**LOC107050721 (Chromodomain helicase DNA binding protein 3) in Gallus gallus**

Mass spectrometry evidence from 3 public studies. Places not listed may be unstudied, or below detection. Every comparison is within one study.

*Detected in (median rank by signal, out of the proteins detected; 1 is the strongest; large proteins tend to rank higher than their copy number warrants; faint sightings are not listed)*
• brain; #2500 of 6300 (1 study)
• liver; #2600 of 5300 (1 study)

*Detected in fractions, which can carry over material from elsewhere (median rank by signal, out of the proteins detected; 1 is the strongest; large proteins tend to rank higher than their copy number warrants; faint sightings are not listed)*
• DT40 cells, chromatin; #1700 of 5700 (1 study)